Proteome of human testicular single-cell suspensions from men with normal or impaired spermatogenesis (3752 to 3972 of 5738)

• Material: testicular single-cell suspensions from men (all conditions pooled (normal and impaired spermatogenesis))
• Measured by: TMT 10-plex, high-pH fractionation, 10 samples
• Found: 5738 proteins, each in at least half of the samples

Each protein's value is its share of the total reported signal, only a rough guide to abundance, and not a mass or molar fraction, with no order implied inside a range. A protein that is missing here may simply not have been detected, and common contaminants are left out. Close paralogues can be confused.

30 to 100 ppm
Aladin (AAAS); Alanine--tRNA ligase, mitochondrial (AARS2); Long-chain specific acyl-CoA dehydrogenase, mitochondrial (ACADL); Arf-GAP domain and FG repeat-containing protein 2 (AGFG2); Allograft inflammatory factor 1 (AIF1); Allograft inflammatory factor 1-like (AIF1L); Dolichyl-phosphate beta-glucosyltransferase (ALG5); Dolichyl pyrophosphate Glc1Man9GlcNAc2 alpha-1,3-glucosyltransferase (ALG8); Ankyrin repeat domain-containing protein 17 (ANKRD17); Ankyrin repeat and SAM domain-containing protein 1A (ANKS1A); Protein ARK2N (ARK2N); ADP-ribosylation factor-like protein 15 (ARL15); ADP-ribosylation factor-like protein 2-binding protein (ARL2BP); Armadillo repeat-containing X-linked protein 1 (ARMCX1); Cyclic AMP-dependent transcription factor ATF-7 (ATF7); Autophagy-related protein 9A (ATG9A); ATP synthase F(0) complex subunit j, mitochondrial (ATP5MJ); Renin receptor (ATP6AP2); ATR-interacting protein (ATRIP); Transcription regulator protein BACH1 (BACH1); Biogenesis of lysosome-related organelles complex 1 subunit 1 (BLOC1S1); Uncharacterized protein C12orf60 (C12orf60); UPF0729 protein C18orf32 (C18orf32); Ashwin (C2orf49); Uncharacterized protein C9orf40 (C9orf40).
Peripheral plasma membrane protein CASK (CASK); Coiled-coil domain-containing protein 39 (CCDC39); Coiled-coil domain-containing protein 50 (CCDC50); Hsp90 co-chaperone Cdc37-like 1 (CDC37L1); Threonylcarbamoyladenosine tRNA methylthiotransferase (CDKAL1); Chromodomain-helicase-DNA-binding protein 8 (CHD8); Charged multivesicular body protein 7 (CHMP7); CCR4-NOT transcription complex subunit 6-like (CNOT6L/CNOT6); Ubiquinone biosynthesis monooxygenase COQ6, mitochondrial (COQ6); NADPH-dependent 3-demethoxyubiquinone 3-hydroxylase, mitochondrial (COQ7); Atypical kinase COQ8A, mitochondrial (COQ8A); Heme A synthase COX15 (COX15); Carboxypeptidase M (CPM); Protein disulfide isomerase CRELD1 (CRELD1); Cytokine receptor-like factor 3 (CRLF3); Coxsackievirus and adenovirus receptor (CXADR); DDB1- and CUL4-associated factor 4-like protein 1 (DCAF4L1); DDB1- and CUL4-associated factor 6 (DCAF6); Decorin (DCN); Triacylglycerol hydrolase DDHD2 (DDHD2); Protein DDI1 homolog 1 (DDI1); DDRGK domain-containing protein 1 (DDRGK1); Probable ATP-dependent RNA helicase DDX52 (DDX52); Peroxisomal 2,4-dienoyl-CoA reductase [(3E)-enoyl-CoA-producing] (DECR2); DENN domain-containing protein 4C (DENND4C).
Disco-interacting protein 2 homolog B (DIP2B); Doublesex- and mab-3-related transcription factor 1 (DMRT1); Dynein axonemal heavy chain 8 (DNAH8); Deoxynucleotidyltransferase terminal-interacting protein 2 (DNTTIP2); Dipeptidyl peptidase 8 (DPP8); Dipeptidyl peptidase 9 (DPP9); Dihydropyrimidinase-related protein 4 (DPYSL4); Kinetochore-associated protein DSN1 homolog (DSN1); tRNA-dihydrouridine(47) synthase [NAD(P)(+)]-like (DUS3L); Segment polarity protein dishevelled homolog DVL-2 (DVL2/DVL1P1/DVL1); Cytoplasmic dynein 2 intermediate chain 2 (DYNC2I2); Dynein light chain Tctex-type 1 (DYNLT1); Engulfment and cell motility protein 2 (ELMO2); Beta-enolase (ENO3); Transcription and mRNA export factor ENY2 (ENY2); Erbin (ERBIN); Splicing factor ESS-2 homolog (ESS2); Electron transfer flavoprotein regulatory factor 1 (ETFRF1); Exosome complex component RRP40 (EXOSC3); Coagulation factor V (F5); Protein FAM162A (FAM162A); Protein FAM9B (FAM9B/FAM9C); RNA 2'-O-methyltransferase FBLL1 (FBLL1); Fructose-1,6-bisphosphatase 1 (FBP1); Probable fibrosin-1 (FBRS).
F-box only protein 7 (FBXO7); FHF complex subunit HOOK-interacting protein 1B (FHIP1B); Acidic fibroblast growth factor intracellular-binding protein (FIBP); FUN14 domain-containing protein 2 (FUNDC2); Glutamine amidotransferase-like class 1 domain-containing protein 1 (GATD1); Intron Large complex component GCFC2 (GCFC2); Ribosome-releasing factor 2, mitochondrial (GFM2); ADP-ribosylation factor-binding protein GGA2 (GGA2); Glucosamine 6-phosphate N-acetyltransferase (GNPNAT1); Golgin subfamily A member 6-like protein 1 (GOLGA6L1); Golgin subfamily A member 7 (GOLGA7); GPALPP motifs-containing protein 1 (GPALPP1); Glutathione peroxidase 7 (GPX7); Translation factor GUF1, mitochondrial (GUF1); Histidine--tRNA ligase, mitochondrial (HARS2); Histone deacetylase 5 (HDAC5); HEAT repeat-containing protein 3 (HEATR3); Haptoglobin (HP/HPR); Hematopoietic prostaglandin D synthase (HPGDS); 3 beta-hydroxysteroid dehydrogenase/Delta 5-->4-isomerase type 2 (HSD3B2/HSD3B1); Heat shock factor protein 5 (HSF5); Hsp70-binding protein 1 (HSPBP1); Serine protease HTRA2, mitochondrial (HTRA2); Intraflagellar transport protein 20 homolog (IFT20); Intraflagellar transport protein 25 homolog (IFT25).
Inositol polyphosphate-4-phosphatase type I A (INPP4A); Integrator complex subunit 2 (INTS2); Integrator complex subunit 7 (INTS7); Lysosome-associated membrane glycoprotein 2 (LAMP2); La-related protein 4 (LARP4); LETM1 domain-containing protein 1 (LETMD1); Leucine-rich repeat-containing protein 46 (LRRC46); m-AAA protease-interacting protein 1, mitochondrial (MAIP1); Endoplasmic reticulum mannosyl-oligosaccharide 1,2-alpha-mannosidase (MAN1B1); Serine/threonine-protein kinase MARK1 (MARK1); Protein max (MAX); Male-enhanced antigen 1 (MEA1); Chromatin modification-related protein MEAF6 (MEAF6); Enoyl-[acyl-carrier-protein] reductase, mitochondrial (MECR); Mediator of RNA polymerase II transcription subunit 16 (MED16); Mediator of RNA polymerase II transcription subunit 23 (MED23); Mitofusin-2 (MFN2); [F-actin]-monooxygenase MICAL2 (MICAL2); Migration and invasion enhancer 1 (MIEN1); Macrophage migration inhibitory factor (MIF); C-type mannose receptor 2 (MRC2); Large ribosomal subunit protein mL44 (MRPL44); Small ribosomal subunit protein mS25 (MRPS25); Small ribosomal subunit protein mS31 (MRPS31); Myosin-14 (MYH14).
Cytoplasmic protein NCK2 (NCK2); NADH dehydrogenase [ubiquinone] 1 alpha subcomplex subunit 12 (NDUFA12); NADH dehydrogenase [ubiquinone] 1 subunit C2 (NDUFC2); NADH dehydrogenase [ubiquinone] iron-sulfur protein 7, mitochondrial (NDUFS7); NADH dehydrogenase [ubiquinone] iron-sulfur protein 8, mitochondrial (NDUFS8); Neurofilament light polypeptide (NEFL); MKI67 FHA domain-interacting nucleolar phosphoprotein (NIFK); Neuroplastin (NPTN); Nurim (NRM); 28S rRNA (cytosine-C(5))-methyltransferase (NSUN5); NEDD8 ultimate buster 1 (NUB1); U8 snoRNA-decapping enzyme (NUDT16); S-acyl fatty acid synthase thioesterase, medium chain (OLAH); OTU domain-containing protein 7B (OTUD7B); Proteasomal ATPase-associated factor 1 (PAAF1); Bifunctional 3'-phosphoadenosine 5'-phosphosulfate synthase 1 (PAPSS1); Choline-phosphate cytidylyltransferase A (PCYT1A); [Pyruvate dehydrogenase (acetyl-transferring)] kinase isozyme 2, mitochondrial (PDK2); PDZ and LIM domain protein 2 (PDLIM2); [Pyruvate dehydrogenase [acetyl-transferring]]-phosphatase 1, mitochondrial (PDP1); Chronophin (PDXP); PHD finger-like domain-containing protein 5A (PHF5A); Pleckstrin homology domain-containing family F member 2 (PLEKHF2); Plexin-A3 (PLXNA3/PLXNA1); PMS1 protein homolog 1 (PMS1).
DNA-directed RNA polymerases I, II, and III subunit RPABC1 (POLR2E); Serine/threonine-protein phosphatase PP1-alpha catalytic subunit (PPP1CA); PRA1 family protein 2 (PRAF2); Ribose-phosphate pyrophosphokinase 1 (PRPS1); Ras-related protein Rab-11A (RAB11A); Ras GTPase-activating protein nGAP (RASAL2); RAS guanyl-releasing protein 2 (RASGRP2); RNA-binding motif protein, Y chromosome, family 1 member F/J (RBMY1F/RBMY1C/RBMY1A1/…); Retinol dehydrogenase 14 (RDH14); Transcription factor p65 (RELA); Riboflavin kinase (RFK); Mitochondrial Rho GTPase 1 (RHOT1); RING finger protein 141 (RNF141); E3 ubiquitin-protein ligase RNF213 (RNF213); Large ribosomal subunit protein eL43 (RPL37A); Ribonuclease P protein subunit p40 (RPP40); Small ribosomal subunit protein eS28 (RPS28); Regulatory-associated protein of mTOR (RPTOR); Ras-related protein R-Ras2 (RRAS2); Ribonucleoside-diphosphate reductase subunit M2 (RRM2); Ribosomal RNA processing protein 1 homolog A (RRP1); Ribosomal RNA processing protein 1 homolog B (RRP1B); NAD(P)H oxidoreductase RTN4IP1, mitochondrial (RTN4IP1); Signal peptidase complex catalytic subunit SEC11C (SEC11C); Selenocysteine insertion sequence-binding protein 2 (SECISBP2).
Sentrin-specific protease 1 (SENP1); N-sulphoglucosamine sulphohydrolase (SGSH); Spindle and kinetochore-associated protein 2 (SKA2); Mitochondrial ornithine transporter 1 (SLC25A15); Long-chain fatty acid transport protein 3 (SLC27A3); Proton-coupled zinc antiporter SLC30A9, mitochondrial (SLC30A9); Serine/threonine-protein kinase SMG1 (SMG1); Survival motor neuron protein (SMN1); Sphingomyelin phosphodiesterase 2 (SMPD2); Sorting nexin-18 (SNX18); Sorting nexin-30 (SNX30); Sperm acrosome-associated protein 5 (SPACA5); SPARC (SPARC); Msx2-interacting protein (SPEN); Splicing regulatory glutamine/lysine-rich protein 1 (SREK1); Signal transducing adapter molecule 1 (STAM); Serine/threonine-protein kinase 3 (STK3); Serine/threonine-protein kinase 36 (STK36); Serine/threonine-protein kinase 38-like (STK38L); STE20-related kinase adapter protein alpha (STRADA); Syntaxin-binding protein 6 (STXBP6); Transcription initiation factor TFIID subunit 6 (TAF6); Transcription initiation factor TFIID subunit 7 (TAF7); Protein TANC2 (TANC2); TBC1 domain family member 17 (TBC1D17).
TBC1 domain family member 21 (TBC1D21); Transcription elongation factor A protein-like 4 (TCEAL4); Putative ATP-dependent RNA helicase TDRD12 (TDRD12); Tesmin (TESMIN); Probable tRNA(His) guanylyltransferase (THG1L); THO complex subunit 5 (THOC5); Mitochondrial import inner membrane translocase subunit Tim9 (TIMM9); Protein TMED8 (TMED8); Transmembrane protein 190 (TMEM190); Transmembrane protein 33 (TMEM33); Mitochondrial import receptor subunit TOM20 homolog (TOMM20); EKC/KEOPS complex subunit TP53RK (TP53RK); Trafficking protein particle complex subunit 5 (TRAPPC5); Tetratricopeptide repeat protein 21B (TTC21B); Ubiquitin-conjugating enzyme E2 H (UBE2H); Ubiquitin-conjugating enzyme E2 J1 (UBE2J1); Ubiquitin-conjugating enzyme E2 Q1 (UBE2Q1); Ubiquilin-3 (UBQLN3); U3 small nucleolar RNA-associated protein 15 homolog (UTP15); Spermatogenesis-defective protein 39 homolog (VIPAS39); Zinc finger MYND domain-containing protein 10 (ZMYND10).